**Equus caballus EFTUD2 116 kDa U5 small nuclear ribonucleoprotein component**

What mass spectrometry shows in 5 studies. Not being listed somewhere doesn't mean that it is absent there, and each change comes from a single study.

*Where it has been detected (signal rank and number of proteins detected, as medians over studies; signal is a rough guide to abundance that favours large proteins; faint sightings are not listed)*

- myofibroblasts  rank 670 of 3200 (1 study)
- common digital extensor tendon  rank 900 of 3800 (1 study)
- superficial digital flexor tendon  rank 1000 of 4600 (1 study)
- deep digital flexor tendon  rank 1000 of 3900 (1 study)
- endometrium  rank 1100 of 2000 (1 study)
- right atrium  rank 1800 of 4800 (1 study)
- left ventricle  rank 1800 of 4500 (1 study)
- articular cartilage  rank 1500 of 3000 (1 study)
- right ventricle  rank 1900 of 4600 (1 study)
- left atrium  rank 1900 of 4500 (1 study)